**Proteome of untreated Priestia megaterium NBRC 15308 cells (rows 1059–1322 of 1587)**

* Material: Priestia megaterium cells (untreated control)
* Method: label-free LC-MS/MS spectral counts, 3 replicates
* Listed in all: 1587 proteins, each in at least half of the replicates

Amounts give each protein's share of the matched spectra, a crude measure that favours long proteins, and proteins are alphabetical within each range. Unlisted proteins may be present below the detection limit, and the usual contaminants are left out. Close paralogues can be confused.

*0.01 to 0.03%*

| gene | protein name |
| --- | --- |
| aroQ | 3-dehydroquinate dehydratase |
| BG04_1086 | CheW-like domain protein |
| BG04_1096 | Flagellar biosynthesis protein FliZ |
| BG04_1147 | Asp23 family protein |
| BG04_1149 | Thiamine diphosphokinase |
| BG04_1162 | Putative regulatory protein BG04_1162 |
| BG04_1185 | Pyridoxal phosphate homeostasis protein |
| BG04_1221 | UPF0298 protein BG04_1221 |
| BG04_1235 | Prephenate dehydrogenase |
| BG04_1274 | MerR family transcriptional regulator |
| BG04_1297 | Acetyltransferase family protein |
| BG04_1299 | DUF1002 domain-containing protein |
| BG04_1320 | Aldo/keto reductase |
| BG04_1326 | Iron-sulfur cluster biosynthesis family protein |
| BG04_1366 | Amino acid/peptide transporter family protein |
| BG04_1490 | Beta-lactamase superfamily domain protein |
| BG04_1505 | Serine-type D-Ala-D-Ala carboxypeptidase |
| BG04_1550 | Nodulation protein NfeD |
| BG04_1573 | HD domain-containing protein |
| BG04_1610 | Aminotransferase class-V family protein |
| BG04_1646 | 3H domain protein |
| BG04_1654 | Ribonuclease, Rne/Rng family domain protein |
| BG04_1738 | dUTPase family protein |
| BG04_1769 | Malate dehydrogenase (oxaloacetate-decarboxylating) |
| BG04_1792 | Amidohydrolase |
| BG04_1812 | DUF948 domain-containing protein |
| BG04_1826 | Ecdysteroid kinase family protein |
| BG04_1866 | Adhesin |
| BG04_194 | Histidine kinase |
| BG04_1957 | Iron-sulfur cluster assembly accessory family protein |
| BG04_1980 | DUF72 domain-containing protein |
| BG04_2000 | DUF2573 family protein |
| BG04_2023 | MoaE family protein |
| BG04_2075 | Sensory box protein |
| BG04_2101 | HTH-type transcriptional regulator |
| BG04_2116 | YigZ family protein |
| BG04_2121 | N-acetylglucosaminyldiphosphoundecaprenol N-acetyl-beta-D-mannosaminyltransferase |
| BG04_2210 | Cof-like hydrolase family protein |
| BG04_2263 | DUF951 domain-containing protein |
| BG04_2273 | Protein jag |
| BG04_2323 | Aminotransferase class I/II-fold pyridoxal phosphate-dependent enzyme |
| BG04_2384 | PIN/TRAM domain-containing protein |
| BG04_2473 | L,D-transpeptidase catalytic domain protein |
| BG04_2575 | Trp repressor family protein |
| BG04_2591 | DNA binding, excisionase family domain protein |
| BG04_2596 | Nitronate monooxygenase |
| BG04_266 | Acetyltransferase domain protein |
| BG04_2688 | Polysaccharide biosynthesis family protein |
| BG04_2691 | WVELL family protein |
| BG04_2730 | B3/4 domain protein |
| BG04_2798 | RNA methyltransferase |
| BG04_280 | Glyoxalase/Bleomycin resistance /Dioxygenase superfamily protein |
| BG04_2802 | ABC transporter substrate-binding protein |
| BG04_2808 | SET domain protein |
| BG04_2812 | NAD(P)-dependent alcohol dehydrogenase |
| BG04_2817 | Pseudouridine synthase |
| BG04_2875 | YtxH-like family protein |
| BG04_2893 | Bacterial regulatory s, tetR family protein |
| BG04_290 | LemA family protein |
| BG04_2959 | DegV family protein |
| BG04_3038 | Acetyltransferase domain protein |
| BG04_3042 | Phosphatidylglycerophosphatase A |
| BG04_3044 | MurR/RpiR family transcriptional regulator |
| BG04_3052 | Acetyltransferase |
| BG04_308 | Uncharacterized protein |
| BG04_3112 | YIP1 family protein |
| BG04_3114 | ABC transporter ATP-binding protein |
| BG04_3115 | FtsX-like permease family protein |
| BG04_3157 | TetR/AcrR family transcriptional regulator |
| BG04_3208 | MarR family transcriptional regulator |
| BG04_3221 | Flavin reductase family protein |
| BG04_3232 | Histidine kinase |
| BG04_3235 | Histidine phosphatase family protein |
| BG04_3242 | Bacterial regulatory s, lacI family protein |
| BG04_3274 | Amidohydrolase |
| BG04_3311 | Putative PTS system EIIA component |
| BG04_3312 | PTS sugar transporter subunit IIB |
| BG04_3342 | Uncharacterized protein |
| BG04_3411 | Transport permease protein |
| BG04_3427 | O-Antigen ligase family protein |
| BG04_3436 | Tyrosine-protein phosphatase |
| BG04_3443 | SGNH/GDSL hydrolase family protein |
| BG04_3444 | Tyrosine-protein phosphatase |
| BG04_3512 | ABC transporter family protein |
| BG04_3578 | Abortive phage infection protein |
| BG04_3579 | YolD-like family protein |
| BG04_3587 | Cof-type HAD-IIB family hydrolase |
| BG04_3620 | Glutaredoxin family protein |
| BG04_365 | Uncharacterized protein |
| BG04_3675 | Neutral zinc metallopeptidase family protein |
| BG04_3677 | Nucleotide pyrophosphohydrolase |
| BG04_3763 | Tetratricopeptide repeat family protein |
| BG04_3774 | Uncharacterized protein |
| BG04_3839 | Fused response regulator/phosphatase |
| BG04_3892 | Agmatinase family protein |
| BG04_4069 | Antibiotic biosynthesis monooxygenase |
| BG04_4070 | Putative hydrolase ydeN |
| BG04_4092 | 'Cold-shock' DNA-binding domain protein |
| BG04_421 | Ferrous iron transporter B |
| BG04_4258 | D-malate dehydrogenase [decarboxylating] |
| BG04_4260 | HxlR-like helix-turn-helix family protein |
| BG04_4286 | HD domain-containing protein |
| BG04_4319 | Putative transition state regulator abh |
| BG04_4326 | LTA synthase family protein |
| BG04_4359 | Amino acid/peptide transporter family protein |
| BG04_438 | MOSC domain protein |
| BG04_439 | Na+ dependent nucleoside transporter family protein |
| BG04_4479 | Beta-galactosidase |
| BG04_4513 | NUDIX domain-containing protein |
| BG04_4518 | RNA-binding protein S1 |
| BG04_4589 | ABC transporter ATP-binding protein |
| BG04_4633 | Helicase |
| BG04_4661 | Cold-inducible YdjO family protein |
| BG04_4681 | Glyoxalase/Bleomycin resistance /Dioxygenase superfamily protein |
| BG04_4701 | NAD(P)H-dependent oxidoreductase |
| BG04_4834 | MarR family transcriptional regulator |
| BG04_4945 | 2,3-diketo-5-methylthio-1-phosphopentane phosphatase |
| BG04_4990 | Acetyltransferase domain protein |
| BG04_5000 | Iron-sulfur cluster biosynthesis family protein |
| BG04_5001 | Acyl-CoA thioester hydrolase, YbgC/YbaW family protein |
| BG04_5105 | DJ-1/PfpI family protein |
| BG04_5164 | TerD domain protein |
| BG04_5173 | NAD(P)-dependent oxidoreductase |
| BG04_5249 | Glycerate kinase |
| BG04_5309 | HNH endonuclease |
| BG04_5314 | DUF4275 family protein |
| BG04_5334 | Bacterial extracellular solute-binding family protein |
| BG04_5385 | Uncharacterized protein |
| BG04_5388 | HAD family hydrolase |
| BG04_540 | Short chain dehydrogenase family protein |
| BG04_5413 | DUF1033 family protein |
| BG04_5437 | NAD-dependent epimerase/dehydratase family protein |
| BG04_5689 | ABC transporter family protein |
| BG04_5704 | DUF4263 domain-containing protein |
| BG04_5705 | Exonuclease, DNA polymerase III, epsilon subunit family domain protein |
| BG04_5706 | RES domain protein |
| BG04_5718 | Plasmid stabilization protein |
| BG04_5839 | MerR HTH regulatory family protein |
| BG04_5870 | Uncharacterized protein |
| BG04_5903 | Dihydrouridine synthase family protein |
| BG04_5916 | Bacterial regulatory s, lacI family protein |
| BG04_5932 | 3-ketoacyl-ACP reductase |
| BG04_6011 | Uncharacterized protein |
| BG04_6014 | HTH domain protein |
| BG04_6028 | Replication protein |
| BG04_768 | Aldo/keto reductase |
| BG04_776 | YtxH domain-containing protein |
| BG04_859 | Cell envelope-related function transcriptional attenuator common domain protein |
| BG04_908 | Endopeptidase |
| BG04_927 | ABC transporter ATP-binding protein |
| BG04_932 | PTS sucrose transporter subunit IIBC |
| BG04_961 | FAD dependent oxidoreductase family protein |
| BG04_967 | DUF2140 family protein |
| BG04_972 | DegV family protein |
| BG04_980 | IucA / IucC family protein |
| birA | Bifunctional ligase/repressor BirA |
| cbiD | Cobalt-precorrin-5B C(1)-methyltransferase |
| citA | Citrate synthase |
| crh | HPr family phosphocarrier protein |
| cRYZ | NADPH:quinone reductase |
| csrA | Translational regulator CsrA |
| dapF | Diaminopimelate epimerase |
| deoR | Deoxyribonucleoside regulator |
| disA | DNA integrity scanning protein DisA |
| fliG | Flagellar motor switch protein FliG |
| fliH | Flagellar assembly protein FliH |
| fliL | Flagellar protein FliL |
| fliW | Flagellar assembly factor FliW |
| ftsE | Cell division ATP-binding protein FtsE |
| ftsX | Cell division protein FtsX |
| glcR | DeoR/GlpR transcriptional regulator |
| glgA | Glycogen synthase |
| glgP | Alpha-1,4 glucan phosphorylase |
| gpsB | Cell cycle protein GpsB |
| helD | DNA helicase |
| hepT | Heptaprenyl diphosphate synthase component II |
| hisB | Imidazoleglycerol-phosphate dehydratase |
| hxlR | HTH-type transcriptional activator hxlR |
| icmF | Fused isobutyryl-CoA mutase |
| ilvN | Acetolactate synthase |
| lgt | Phosphatidylglycerol--prolipoprotein diacylglyceryl transferase |
| lipL | Octanoyl-[GcvH]:protein N-octanoyltransferase |
| ltaS1 | Glycerol phosphate lipoteichoic acid synthase 1 |
| lutR | FadR family transcriptional regulator |
| maf | dTTP/UTP pyrophosphatase |
| menF | Isochorismate synthase MenF |
| metH | Methionine synthase |
| metN | Methionine import ATP-binding protein MetN |
| mmuM | Homocysteine S-methyltransferase |
| moaC | Cyclic pyranopterin monophosphate synthase |
| motB | Flagellar motor protein MotB |
| mtlA | Mannitol-specific phosphotransferase enzyme IIA component |
| murI | Glutamate racemase |
| ndoA | mRNA interferase |
| noc | Nucleoid occlusion protein |
| ogt | Methylated-DNA--protein-cysteine methyltransferase |
| ohrB | Organic hydroperoxide resistance protein |
| pabA | Aminodeoxychorismate/anthranilate synthase component II |
| patB | Cystathionine beta-lyase PatB |
| pbuG | Guanine/hypoxanthine permease pbuG |
| pgsA | CDP-diacylglycerol--glycerol-3-phosphate 3-phosphatidyltransferase |
| phoB | Transcriptional regulator PhoB |
| potA | Spermidine/putrescine import ATP-binding protein PotA |
| purF | Amidophosphoribosyltransferase |
| purK | N5-carboxyaminoimidazole ribonucleotide synthase |
| purQ | Phosphoribosylformylglycinamidine synthase subunit PurQ |
| purS | Phosphoribosylformylglycinamidine synthase subunit PurS |
| pyrP | Uracil transporter |
| radA | DNA repair protein RadA |
| raiA | Ribosome hibernation promoting factor |
| recR | Recombination protein RecR |
| rlmH | Ribosomal RNA large subunit methyltransferase H |
| rpiA | Ribose-5-phosphate isomerase A |
| rpmF | 50S ribosomal protein L32 |
| rpoN | RNA polymerase sigma-54 factor |
| rsbRC | RsbT co-antagonist protein rsbRC |
| rsbV | Anti-sigma factor antagonist |
| rseP | Zinc metalloprotease |
| rsmE | Ribosomal RNA small subunit methyltransferase E |
| rtp | Replication termination protein |
| safA | LysM peptidoglycan-binding domain-containing protein |
| sigD | FliA/WhiG family RNA polymerase sigma factor |
| sinR | HTH-type transcriptional regulator sinR |
| spoVS | Stage V sporulation protein S |
| sppA | Signal peptide peptidase SppA |
| trpA | Tryptophan synthase alpha chain |
| trpB | Tryptophan synthase beta chain |
| tsaE | t(6)A37 threonylcarbamoyladenosine biosynthesis protein TsaE |
| ung | Uracil-DNA glycosylase |
| whiA | Probable cell division protein WhiA |
| xpt | Xanthine phosphoribosyltransferase |
| xseA | Exodeoxyribonuclease 7 large subunit |
| xth | Exodeoxyribonuclease III |
| yfkJ | Low molecular weight phosphotyrosine protein phosphatase |
| yjbM | GTP pyrophosphokinase family protein |
| yocH | Cell wall-binding protein yocH |
| ytkD | Nucleoside triphosphatase YtkD |
| ytpA | Alpha/beta hydrolase |
| ywlE | Low molecular weight protein arginine phosphatase |
| yycG | Histidine kinase |

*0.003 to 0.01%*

| gene name | protein name |
| --- | --- |
| alr | Alanine racemase |
| BG04_2093 | Flagellar assembly protein FliT |
| BG04_2095 | Flagellar hook-associated protein 2 |
| BG04_2509 | Phosphoserine phosphatase |
| BG04_2657 | Intracellular protease, PfpI family protein |
| BG04_2822 | Glycerol uptake operon antiterminator regulatory protein |
| BG04_2823 | Aquaporin family protein |
| BG04_2963 | Cof-type HAD-IIB family hydrolase |
| BG04_429 | MarR family transcriptional regulator |
| BG04_4687 | DNA polymerase III subunit epsilon |
| BG04_5468 | Nitroreductase family protein |
| BG04_5980 | Histidine kinase |
| BG04_607 | NAD(P)H-dependent oxidoreductase |
| dnaG | DNA primase |
| gdhA | Glutamate dehydrogenase |
| kynA | Tryptophan 2,3-dioxygenase |
| levE | Fructose-specific phosphotransferase enzyme IIB component |
| lysA | Diaminopimelate decarboxylase |
| mobC | Bacterial mobilization family protein |
| padC | Phenolic acid decarboxylase |
| recF | DNA replication and repair protein RecF |
| spo0J | ParB/RepB/Spo0J family partition protein |
| tcyC | Amino acid ABC transporter ATP-binding protein |
| uvrC | UvrABC system protein C |